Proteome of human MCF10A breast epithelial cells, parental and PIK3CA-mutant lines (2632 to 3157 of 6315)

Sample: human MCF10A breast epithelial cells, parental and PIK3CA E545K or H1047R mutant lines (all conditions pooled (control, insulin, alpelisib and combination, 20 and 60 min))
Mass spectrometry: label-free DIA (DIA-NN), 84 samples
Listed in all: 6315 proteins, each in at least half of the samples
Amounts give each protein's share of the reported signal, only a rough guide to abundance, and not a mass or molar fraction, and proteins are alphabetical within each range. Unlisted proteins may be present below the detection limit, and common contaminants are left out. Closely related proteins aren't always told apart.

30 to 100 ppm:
AARS1 (Alanine--tRNA ligase, cytoplasmic); ABAT (4-aminobutyrate aminotransferase, mitochondrial); ABCA12 (Glucosylceramide transporter ABCA12); ABCB7 (Iron-sulfur clusters transporter ABCB7, mitochondrial); ABCC10 (ATP-binding cassette sub-family C member 10); ABRACL (Costars family protein ABRACL); ACADS (Short-chain specific acyl-CoA dehydrogenase, mitochondrial); ACP2 (Lysosomal acid phosphatase); ADAM17 (Disintegrin and metalloproteinase domain-containing protein 17); ADD2 (Beta-adducin); ADD3 (Gamma-adducin); ADIRF (Adipogenesis regulatory factor); ADPRS (ADP-ribosylhydrolase ARH3); ADSS2 (Adenylosuccinate synthetase isozyme 2); AGAP3 (Arf-GAP with GTPase, ANK repeat and PH domain-containing protein 3); AGFG1 (Arf-GAP domain and FG repeat-containing protein 1); AGPAT5 (1-acyl-sn-glycerol-3-phosphate acyltransferase epsilon); AGTRAP (Type-1 angiotensin II receptor-associated protein); AIDA (Axin interactor, dorsalization-associated protein); AKAP1 (A-kinase anchor protein 1, mitochondrial); AKAP13 (A-kinase anchor protein 13); AKAP8 (A-kinase anchor protein 8); AKAP8L (A-kinase anchor protein 8-like); ALDH16A1 (Aldehyde dehydrogenase family 16 member A1); ALDOC (Fructose-bisphosphate aldolase C); ALG9 (Alpha-1,2-mannosyltransferase ALG9); AMFR (E3 ubiquitin-protein ligase AMFR); ANKHD1 (Ankyrin repeat and KH domain-containing protein 1); ANO10 (Anoctamin-10).
ANO6 (Anoctamin-6); AP3D1 (AP-3 complex subunit delta-1); AP3S1 (AP-3 complex subunit sigma-1); APP (Amyloid-beta precursor protein); APPL1 (DCC-interacting protein 13-alpha); ARFGAP1 (ADP-ribosylation factor GTPase-activating protein 1); ARID1A (AT-rich interactive domain-containing protein 1A); ARRDC1 (Arrestin domain-containing protein 1); ASCC3 (Activating signal cointegrator 1 complex subunit 3); ASNS (Asparagine synthetase [glutamine-hydrolyzing]); ATL2 (Atlastin-2); ATOX1 (Copper transport protein ATOX1); ATP6V1B1 (V-type proton ATPase subunit B, kidney isoform); ATR (Serine/threonine-protein kinase ATR); AZGP1 (Zinc-alpha-2-glycoprotein); BAD (Bcl2-associated agonist of cell death); BAG6 (Large proline-rich protein BAG6); BAK1 (Bcl-2 homologous antagonist/killer); BAZ1A (Bromodomain adjacent to zinc finger domain protein 1A); BAZ2A (Bromodomain adjacent to zinc finger domain protein 2A); BCKDHB (2-oxoisovalerate dehydrogenase subunit beta, mitochondrial); BCKDK (Branched-chain alpha-ketoacid dehydrogenase kinase); BCL2L1 (Bcl-2-like protein 1); BCS1L (Mitochondrial chaperone BCS1); BET1L (BET1-like protein); BID (BH3-interacting domain death agonist); BPHL (Serine hydrolase BPHL); BPNT1 (3'(2'),5'-bisphosphate nucleotidase 1); BPTF (Nucleosome-remodeling factor subunit BPTF).
BRD4 (Bromodomain-containing protein 4); BRK1 (Protein BRICK1); BUD13 (BUD13 homolog); BUD31 (Protein BUD31 homolog); CAB39 (Calcium-binding protein 39); CAMK2D (Calcium/calmodulin-dependent protein kinase type II subunit delta); CARD19 (Caspase recruitment domain-containing protein 19); CBX8 (Chromobox protein homolog 8); CCDC12 (Coiled-coil domain-containing protein 12); CCDC124 (Coiled-coil domain-containing protein 124); CCDC9 (Coiled-coil domain-containing protein 9); CCNY (Cyclin-Y); CD2AP (CD2-associated protein); CDC40 (Pre-mRNA-processing factor 17); CDC42BPB (Serine/threonine-protein kinase MRCK beta); CDC42EP4 (Cdc42 effector protein 4); CDIPT (CDP-diacylglycerol--inositol 3-phosphatidyltransferase); CDK7 (Cyclin-dependent kinase 7); CDKN2AIP (CDKN2A-interacting protein); CEBPB (CCAAT/enhancer-binding protein beta); CELSR2 (Cadherin EGF LAG seven-pass G-type receptor 2); CFAP20 (Cilia- and flagella-associated protein 20); CHAMP1 (Chromosome alignment-maintaining phosphoprotein 1); CHID1 (Chitinase domain-containing protein 1); CHPT1 (Cholinephosphotransferase 1); CLASP2 (CLIP-associating protein 2); CLCN3 (H(+)/Cl(-) exchange transporter 3); CLDND1 (Claudin domain-containing protein 1); CLMN (Calmin).
CLTCL1 (Clathrin heavy chain 2); CLU (Clusterin); CNBP (CCHC-type zinc finger nucleic acid binding protein); CNOT10 (CCR4-NOT transcription complex subunit 10); COG2 (Conserved oligomeric Golgi complex subunit 2); COG3 (Conserved oligomeric Golgi complex subunit 3); COG5 (Conserved oligomeric Golgi complex subunit 5); COG7 (Conserved oligomeric Golgi complex subunit 7); COIL (Coilin); COPG2 (Coatomer subunit gamma-2); COPS2 (COP9 signalosome complex subunit 2); COPS6 (COP9 signalosome complex subunit 6); COPS8 (COP9 signalosome complex subunit 8); COQ3 (Ubiquinone biosynthesis O-methyltransferase, mitochondrial); COQ5 (2-methoxy-6-polyprenyl-1,4-benzoquinol methylase, mitochondrial); COQ8B (Atypical kinase COQ8B, mitochondrial); CORO2A (Coronin-2A); CPEB4 (Cytoplasmic polyadenylation element-binding protein 4); CPNE1 (Copine-1); CRIP2 (Cysteine-rich protein 2); CRK (Adapter molecule crk); CRNKL1 (Crooked neck-like protein 1); CROT (Peroxisomal carnitine O-octanoyltransferase); CRTAP (Cartilage-associated protein); CSNK1G3 (Casein kinase I isoform gamma-3); CSNK2A2 (Casein kinase II subunit alpha'); CSTF2T (Cleavage stimulation factor subunit 2 tau variant); CTDP1 (RNA polymerase II subunit A C-terminal domain phosphatase); CTPS1 (CTP synthase 1).
CTSH (Pro-cathepsin H); CWC22 (Pre-mRNA-splicing factor CWC22 homolog); CWC27 (Spliceosome-associated protein CWC27 homolog); CYP20A1 (Cytochrome P450 20A1); CYTH2 (Cytohesin-2); DAXX (Death domain-associated protein 6); DCAF1 (DDB1- and CUL4-associated factor 1); DCTPP1 (dCTP pyrophosphatase 1); DDX10 (Probable ATP-dependent RNA helicase DDX10); DDX19A (ATP-dependent RNA helicase DDX19A); DDX49 (Probable ATP-dependent RNA helicase DDX49); DDX55 (ATP-dependent RNA helicase DDX55); DENR (Density-regulated protein); DGAT1 (Diacylglycerol O-acyltransferase 1); DGKA (Diacylglycerol kinase alpha); DGLUCY (D-glutamate cyclase, mitochondrial); DHRS4 (Dehydrogenase/reductase SDR family member 4); DHRS7B (Dehydrogenase/reductase SDR family member 7B); DHX37 (Probable ATP-dependent RNA helicase DHX37); DMAP1 (DNA methyltransferase 1-associated protein 1); DNAH9 (Dynein axonemal heavy chain 9); DNAJB2 (DnaJ homolog subfamily B member 2); DNAJC5 (DnaJ homolog subfamily C member 5); DNTTIP1 (Deoxynucleotidyltransferase terminal-interacting protein 1); DOCK7 (Dedicator of cytokinesis protein 7); DPYSL2 (Dihydropyrimidinase-related protein 2); DRG2 (Developmentally-regulated GTP-binding protein 2); DYNC1LI1 (Cytoplasmic dynein 1 light intermediate chain 1); EFNB1 (Ephrin-B1).
EIF1 (Eukaryotic translation initiation factor 1); EIF2AK2 (Interferon-induced, double-stranded RNA-activated protein kinase); EIF2AK4 (eIF-2-alpha kinase GCN2); ELMOD2 (ELMO domain-containing protein 2); EML4 (Echinoderm microtubule-associated protein-like 4); ENAH (Protein enabled homolog); EPB41 (Protein 4.1); EPCAM (Epithelial cell adhesion molecule); EPHB3 (Ephrin type-B receptor 3); EPHB4 (Ephrin type-B receptor 4); EPN1 (Epsin-1); ERAP1 (Endoplasmic reticulum aminopeptidase 1); ERCC5 (DNA excision repair protein ERCC-5); ESRP2 (Epithelial splicing regulatory protein 2); FAM20B (Glycosaminoglycan xylosylkinase); FAM83A (Protein FAM83A); FARP2 (FERM, ARHGEF and pleckstrin domain-containing protein 2); FARS2 (Phenylalanine--tRNA ligase, mitochondrial); FASTKD5 (FAST kinase domain-containing protein 5, mitochondrial); FAT2 (Protocadherin Fat 2); FBLIM1 (Filamin-binding LIM protein 1); FLYWCH1 (FLYWCH-type zinc finger-containing protein 1); FMR1 (Fragile X messenger ribonucleoprotein 1); FOXK1 (Forkhead box protein K1); FRMD6 (FERM domain-containing protein 6); FXN (Frataxin, mitochondrial); FZD6 (Frizzled-6); GATAD2A (Transcriptional repressor p66-alpha); GBF1 (Golgi-specific brefeldin A-resistance guanine nucleotide exchange factor 1).
GET1 (Guided entry of tail-anchored proteins factor 1); GFPT1 (Glutamine--fructose-6-phosphate aminotransferase [isomerizing] 1); GIGYF2 (GRB10-interacting GYF protein 2); GLA (Alpha-galactosidase A); GLOD4 (Glyoxalase domain-containing protein 4); GLRX5 (Glutaredoxin-related protein 5, mitochondrial); GNAI1 (Guanine nucleotide-binding protein G(i) subunit alpha-1); GOLGA5 (Golgin subfamily A member 5); GOLGA7 (Golgin subfamily A member 7); GOLM1 (Golgi membrane protein 1); GOLPH3 (Golgi phosphoprotein 3); GOPC (Golgi-associated PDZ and coiled-coil motif-containing protein); GOSR1 (Golgi SNAP receptor complex member 1); GPD1L (Glycerol-3-phosphate dehydrogenase 1-like protein); GPKOW (G-patch domain and KOW motifs-containing protein); GPNMB (Transmembrane glycoprotein NMB); GRWD1 (Glutamate-rich WD repeat-containing protein 1); GSTT2/GSTT2B (Glutathione S-transferase theta-2); GTF2F2 (General transcription factor IIF subunit 2); GTF2H2C (General transcription factor IIH subunit 2-like protein); GTF2H3 (General transcription factor IIH subunit 3); GTF3C5 (General transcription factor 3C polypeptide 5); GUF1 (Translation factor GUF1, mitochondrial); GYG1 (Glycogenin-1); H2BK1 (Histone H2B type 2-K1); H6PD (GDH/6PGL endoplasmic bifunctional protein); HACD2 (Very-long-chain (3R)-3-hydroxyacyl-CoA dehydratase 2); HDGFL3 (Hepatoma-derived growth factor-related protein 3); HEBP1 (Heme-binding protein 1).
HMGCS1 (Hydroxymethylglutaryl-CoA synthase, cytoplasmic); HNRNPLL (Heterogeneous nuclear ribonucleoprotein L-like); HOOK1 (Protein Hook homolog 1); HSDL1 (Inactive hydroxysteroid dehydrogenase-like protein 1); HSPA14 (Heat shock 70 kDa protein 14); HSPA2 (Heat shock-related 70 kDa protein 2); HUWE1 (E3 ubiquitin-protein ligase HUWE1); IDE (Insulin-degrading enzyme); IER3IP1 (Immediate early response 3-interacting protein 1); INF2 (Inverted formin-2); INTS1 (Integrator complex subunit 1); INTS13 (Integrator complex subunit 13); INTS4 (Integrator complex subunit 4); ISCA2 (Iron-sulfur cluster assembly 2 homolog, mitochondrial); ISOC1 (Isochorismatase domain-containing protein 1); IST1 (IST1 homolog); ISY1 (Pre-mRNA-splicing factor ISY1 homolog); ITPA (Inosine triphosphate pyrophosphatase); ITPRID2 (Protein ITPRID2); JUNB (Transcription factor JunB); KDM1A (Lysine-specific histone demethylase 1A); KDM5C (Lysine-specific demethylase 5C); KIRREL1 (Kin of IRRE-like protein 1); KLC1 (Kinesin light chain 1); KLF5 (Krueppel-like factor 5); KMT2C (Histone-lysine N-methyltransferase 2C); KNOP1 (Lysine-rich nucleolar protein 1); KRI1 (Protein KRI1 homolog); KYAT3 (Kynurenine--oxoglutarate transaminase 3).
LACTB (Serine beta-lactamase-like protein LACTB, mitochondrial); LAMC1 (Laminin subunit gamma-1); LAMTOR2 (Ragulator complex protein LAMTOR2); LGALS7 (Galectin-7); LGALS8 (Galectin-8); LIG3 (DNA ligase 3); LPCAT3 (Lysophospholipid acyltransferase 5); LRCH3 (DISP complex protein LRCH3); LRP1 (Prolow-density lipoprotein receptor-related protein 1); LRRC47 (Leucine-rich repeat-containing protein 47); LRRC57 (Leucine-rich repeat-containing protein 57); LRRFIP1 (Leucine-rich repeat flightless-interacting protein 1); LSG1 (Large subunit GTPase 1 homolog); LSM14A (Protein LSM14 homolog A); MAN2A1 (Alpha-mannosidase 2); MAN2B1 (Lysosomal alpha-mannosidase); MAP7 (Ensconsin); MAPK3 (Mitogen-activated protein kinase 3); MARCHF5 (E3 ubiquitin-protein ligase MARCHF5); MARCKSL1 (MARCKS-related protein); MARK2 (Serine/threonine-protein kinase MARK2); MBLAC2 (Acyl-coenzyme A thioesterase MBLAC2); MCAT (Malonyl-CoA-acyl carrier protein transacylase, mitochondrial); MED16 (Mediator of RNA polymerase II transcription subunit 16); MEPCE (7SK snRNA methylphosphate capping enzyme); MET (Hepatocyte growth factor receptor); MFF (Mitochondrial fission factor); MGAT1 (Alpha-1,3-mannosyl-glycoprotein 2-beta-N-acetylglucosaminyltransferase); MGAT2 (Alpha-1,6-mannosyl-glycoprotein 2-beta-N-acetylglucosaminyltransferase).
MICALL1 (MICAL-like protein 1); MIEF1 (Mitochondrial dynamics protein MIEF1); MINK1 (Misshapen-like kinase 1); MLF2 (Myeloid leukemia factor 2); MMAB (Corrinoid adenosyltransferase MMAB); MOB4 (MOB-like protein phocein); MPC2 (Mitochondrial pyruvate carrier 2); MPP7 (MAGUK p55 subfamily member 7); MRPL20 (Large ribosomal subunit protein bL20m); MSH6 (DNA mismatch repair protein Msh6); MSRA (Mitochondrial peptide methionine sulfoxide reductase); MT-ND5 (NADH-ubiquinone oxidoreductase chain 5); MTIF3 (Translation initiation factor IF-3, mitochondrial); MTX3 (Metaxin-3); MYG1 (MYG1 exonuclease); MYL3 (Myosin light chain 3); MYO18A (Unconventional myosin-XVIIIa); MYO9B (Unconventional myosin-IXb); MZT2B (Mitotic-spindle organizing protein 2B); NAA10 (N-alpha-acetyltransferase 10); NACC1 (Nucleus accumbens-associated protein 1); NADK2 (NAD kinase 2, mitochondrial); NBAS (NBAS subunit of NRZ tethering complex); NBN (Nibrin); NDC1 (Nucleoporin NDC1); NDRG1 (Protein NDRG1); NEDD4 (E3 ubiquitin-protein ligase NEDD4); NFYA (Nuclear transcription factor Y subunit alpha); NHERF2 (Na(+)/H(+) exchange regulatory cofactor NHE-RF2).
NIF3L1 (NIF3-like protein 1); NIPBL (Nipped-B-like protein); NLE1 (Notchless protein homolog 1); NOL8 (Nucleolar protein 8); NOL9 (Polynucleotide 5'-hydroxyl-kinase NOL9); NOP9 (Nucleolar protein 9); NUBPL (Iron-sulfur cluster transfer protein NUBPL); NUDCD2 (NudC domain-containing protein 2); NUDT16L1 (Tudor-interacting repair regulator protein); NUDT5 (ADP-sugar pyrophosphatase); NVL (Nuclear valosin-containing protein-like); OSGEP (tRNA N6-adenosine threonylcarbamoyltransferase); OXSM (3-oxoacyl-[acyl-carrier-protein] synthase, mitochondrial); P3H2 (Prolyl 3-hydroxylase 2); PAF1 (RNA polymerase II-associated factor 1 homolog); PAFAH1B3 (Platelet-activating factor acetylhydrolase IB subunit alpha1); PAK4 (Serine/threonine-protein kinase PAK 4); PALLD (Palladin); PALS1 (Protein PALS1); PALS2 (Protein PALS2); PBRM1 (Protein polybromo-1); PDF (Peptide deformylase, mitochondrial); PEA15 (Astrocytic phosphoprotein PEA-15); PEPD (Xaa-Pro dipeptidase); PFKM (ATP-dependent 6-phosphofructokinase, muscle type); PHF3 (PHD finger protein 3); PHIP (PH-interacting protein); PHLDA2 (Pleckstrin homology-like domain family A member 2); PHRF1 (PHD and RING finger domain-containing protein 1).
PIGK (GPI-anchor transamidase); PIGS (GPI-anchor transamidase component PIGS); PIGT (GPI-anchor transamidase component PIGT); PKN2 (Serine/threonine-protein kinase N2); PLD2 (Phospholipase D2); PLEKHG3 (Pleckstrin homology domain-containing family G member 3); PLGRKT (Plasminogen receptor (KT)); PLPBP (Pyridoxal phosphate homeostasis protein); PMM2 (Phosphomannomutase 2); PNPLA8 (Calcium-independent phospholipase A2-gamma); PODXL (Podocalyxin); POFUT1 (GDP-fucose protein O-fucosyltransferase 1); POGLUT2 (Protein O-glucosyltransferase 2); POLR1B (DNA-directed RNA polymerase I subunit RPA2); POLR1D (DNA-directed RNA polymerases I and III subunit RPAC2); POLR2D (DNA-directed RNA polymerase II subunit RPB4); POLR3E (DNA-directed RNA polymerase III subunit RPC5); PPME1 (Protein phosphatase methylesterase 1); PPOX (Protoporphyrinogen oxidase); PPP1R10 (Serine/threonine-protein phosphatase 1 regulatory subunit 10); PPP1R14B (Protein phosphatase 1 regulatory subunit 14B); PPP1R7 (Protein phosphatase 1 regulatory subunit 7); PPP2R2A (Serine/threonine-protein phosphatase 2A 55 kDa regulatory subunit B alpha isoform); PPP2R5C (Serine/threonine-protein phosphatase 2A 56 kDa regulatory subunit gamma isoform); PPP2R5E (Serine/threonine-protein phosphatase 2A 56 kDa regulatory subunit epsilon isoform); PPP3R1 (Calcineurin subunit B type 1); PRORP (Mitochondrial ribonuclease P catalytic subunit); PRPF38B (Pre-mRNA-splicing factor 38B); PSMD5 (26S proteasome non-ATPase regulatory subunit 5).
PSMF1 (Proteasome inhibitor PI31 subunit); PTDSS1 (Phosphatidylserine synthase 1); PTDSS2 (Phosphatidylserine synthase 2); PTPA (Serine/threonine-protein phosphatase 2A activator); PTPN11 (Tyrosine-protein phosphatase non-receptor type 11); PTPRA (Receptor-type tyrosine-protein phosphatase alpha); PTPRS (Receptor-type tyrosine-protein phosphatase S); PURB (Transcriptional regulator protein Pur-beta); PWP1 (Periodic tryptophan protein 1 homolog); QPCTL (Glutaminyl-peptide cyclotransferase-like protein); RAB38 (Ras-related protein Rab-38); RAB3GAP2 (Rab3 GTPase-activating protein non-catalytic subunit); RAB4A (Ras-related protein Rab-4A); RAE1 (mRNA export factor RAE1); RAI1 (Retinoic acid-induced protein 1); RAMAC (RNA guanine-N7 methyltransferase activating subunit); RANBP3 (Ran-binding protein 3); RBBP5 (Retinoblastoma-binding protein 5); RBFOX2 (RNA binding protein fox-1 homolog 2); RBM33 (RNA-binding protein 33); RBM6 (RNA-binding protein 6); RBM7 (RNA-binding protein 7); RBMS1 (RNA-binding motif, single-stranded-interacting protein 1); RBX1 (E3 ubiquitin-protein ligase RBX1); RCC1L (RCC1-like G exchanging factor-like protein); RCOR1 (REST corepressor 1); REEP3 (Receptor expression-enhancing protein 3); RETREG3 (Reticulophagy regulator 3); RFC2 (Replication factor C subunit 2).
RFC4 (Replication factor C subunit 4); RHBDF1 (Inactive rhomboid protein 1); RHOC (Rho-related GTP-binding protein RhoC); RIDA (2-iminobutanoate/2-iminopropanoate deaminase); RIOX1 (Ribosomal oxygenase 1); RNASET2 (Ribonuclease T2); ROBO1 (Roundabout homolog 1); RPA1 (Replication protein A 70 kDa DNA-binding subunit); RPE (Ribulose-phosphate 3-epimerase); RPF1 (Ribosome production factor 1); RPL37A (Large ribosomal subunit protein eL43); RPRD1A (Regulation of nuclear pre-mRNA domain-containing protein 1A); RRAGA (Ras-related GTP-binding protein A); RRP7A (Ribosomal RNA-processing protein 7 homolog A); RSF1 (Remodeling and spacing factor 1); RTN4IP1 (NAD(P)H oxidoreductase RTN4IP1, mitochondrial); SAA1 (Serum amyloid A-1 protein); SCAF1 (Splicing factor, arginine/serine-rich 19); SCAF4 (SR-related and CTD-associated factor 4); SCFD2 (Sec1 family domain-containing protein 2); SDCBP (Syntenin-1); SDCBP2 (Syntenin-2); SDE2 (Splicing regulator SDE2); SEC14L2 (SEC14-like protein 2); SEC23IP (SEC23-interacting protein); SEC24B (Protein transport protein Sec24B); SEC24C (Protein transport protein Sec24C); SEL1L (Protein sel-1 homolog 1); SENP3 (Sentrin-specific protease 3).
SEPHS1 (Selenide, water dikinase 1); SERPINB1 (Leukocyte elastase inhibitor); SH3BP4 (SH3 domain-binding protein 4); SHC1 (SHC-transforming protein 1); SIL1 (Nucleotide exchange factor SIL1); SIN3A (Paired amphipathic helix protein Sin3a); SLC16A2 (Monocarboxylate transporter 8); SLC20A2 (Sodium-dependent phosphate transporter 2); SLC22A5 (Organic cation/carnitine transporter 2); SLC25A15 (Mitochondrial ornithine transporter 1); SLC25A21 (Mitochondrial 2-oxodicarboxylate carrier); SLC33A1 (Acetyl-coenzyme A transporter 1); SLC38A2 (Sodium-coupled neutral amino acid symporter 2); SLC43A3 (Equilibrative nucleobase transporter 1); SLC44A1 (Choline transporter-like protein 1); SLC49A4 (Solute carrier family 49 member 4); SLC7A6 (Y+L amino acid transporter 2); SLX9 (Ribosome biogenesis protein SLX9 homolog); SMARCA2 (SWI/SNF-related matrix-associated actin-dependent regulator of chromatin subfamily A member 2); SMC4 (Structural maintenance of chromosomes protein 4); SMPD4 (Sphingomyelin phosphodiesterase 4); SMS (Spermine synthase); SNAP29 (Synaptosomal-associated protein 29); SNCG (Gamma-synuclein); SNRNP27 (U4/U6.U5 small nuclear ribonucleoprotein 27 kDa protein); SNX1 (Sorting nexin-1); SNX12 (Sorting nexin-12); SPAG1 (Sperm-associated antigen 1); SPEN (Msx2-interacting protein).
SPRYD7 (SPRY domain-containing protein 7); SQLE (Squalene monooxygenase); SRPK1 (SRSF protein kinase 1); SSH3 (Protein phosphatase Slingshot homolog 3); STARD3NL (STARD3 N-terminal-like protein); STAU2 (Double-stranded RNA-binding protein Staufen homolog 2); STBD1 (Starch-binding domain-containing protein 1); STK26 (Serine/threonine-protein kinase 26); STX18 (Syntaxin-18); STX5 (Syntaxin-5); STX8 (Syntaxin-8); SUDS3 (Sin3 histone deacetylase corepressor complex component SDS3); SUN1 (SUN domain-containing protein 1); SUPT5H (Transcription elongation factor SPT5); SUPT6H (Transcription elongation factor SPT6); SYTL1 (Synaptotagmin-like protein 1); SYVN1 (E3 ubiquitin-protein ligase synoviolin); TACC2 (Transforming acidic coiled-coil-containing protein 2); TAGLN (Transgelin); TAPT1 (Transmembrane anterior posterior transformation protein 1 homolog); TASOR (Protein TASOR); TATDN1 (Deoxyribonuclease TATDN1); TBC1D9B (TBC1 domain family member 9B); TBCB (Tubulin-folding cofactor B); TCEA1 (Transcription elongation factor A protein 1); TCEAL4 (Transcription elongation factor A protein-like 4); TCIRG1 (V-type proton ATPase 116 kDa subunit a 3); TEAD1 (Transcriptional enhancer factor TEF-1); TENT4B (Terminal nucleotidyltransferase 4B).
TES (Testin); THG1L (Probable tRNA(His) guanylyltransferase); THOC6 (THO complex subunit 6); THOP1 (Thimet oligopeptidase); THYN1 (Thymocyte nuclear protein 1); TIMM29 (Mitochondrial import inner membrane translocase subunit Tim29); TIPRL (TIP41-like protein); TM9SF1 (Transmembrane 9 superfamily member 1); TMEM214 (Transmembrane protein 214); TMEM41A (Transmembrane protein 41A); TMLHE (Trimethyllysine dioxygenase, mitochondrial); TNC (Tenascin); TNPO3 (Transportin-3); TOM1 (Target of Myb1 membrane trafficking protein); TOR1A (Torsin-1A); TOR1B (Torsin-1B); TOX4 (TOX high mobility group box family member 4); TRIP11 (Thyroid receptor-interacting protein 11); TRIP12 (E3 ubiquitin-protein ligase TRIP12); TRMT1 (tRNA (guanine(26)-N(2))-dimethyltransferase); TRMT1L (tRNA (guanine(27)-N(2))-dimethyltransferase); TTC1 (Tetratricopeptide repeat protein 1); TTI2 (TELO2-interacting protein 2); TTLL12 (Tubulin--tyrosine ligase-like protein 12); TUBG1 (Tubulin gamma-1 chain); TWF2 (Twinfilin-2); TXN2 (Thioredoxin, mitochondrial); UBA6 (Ubiquitin-like modifier-activating enzyme 6); UBE3C (Ubiquitin-protein ligase E3C).
UBIAD1 (UbiA prenyltransferase domain-containing protein 1); UBR4 (E3 ubiquitin-protein ligase UBR4); UBXN1 (UBX domain-containing protein 1); UBXN7 (UBX domain-containing protein 7); UBXN8 (UBX domain-containing protein 8); UCHL3 (Ubiquitin carboxyl-terminal hydrolase isozyme L3); UFC1 (Ubiquitin-fold modifier-conjugating enzyme 1); UMPS (Uridine 5'-monophosphate synthase); UPK3BL1/UPK3BL2 (Uroplakin-3b-like protein 1); URB2 (Unhealthy ribosome biogenesis protein 2 homolog); UROD (Uroporphyrinogen decarboxylase); USE1 (Vesicle transport protein USE1); USP10 (Ubiquitin carboxyl-terminal hydrolase 10); USP46 (Ubiquitin carboxyl-terminal hydrolase 46); UTRN (Utrophin); VANGL1 (Vang-like protein 1); VMA12 (Vacuolar ATPase assembly protein VMA12); VPS41 (Vacuolar protein sorting-associated protein 41 homolog); VPS45 (Vacuolar protein sorting-associated protein 45); WAPL (Wings apart-like protein homolog); WASHC4 (WASH complex subunit 4); WDR26 (WD repeat-containing protein 26); WDR55 (WD repeat-containing protein 55); WFS1 (Wolframin); XPC (DNA repair protein complementing XP-C cells); XPO7 (Exportin-7); YBEY (Endoribonuclease YbeY); YIF1A (Protein YIF1A); YIPF3 (Protein YIPF3).
ZC3H11A (Zinc finger CCCH domain-containing protein 11A); ZCCHC8 (Zinc finger CCHC domain-containing protein 8); ZFPL1 (Zinc finger protein-like 1); ZMYND8 (MYND-type zinc finger-containing chromatin reader ZMYND8).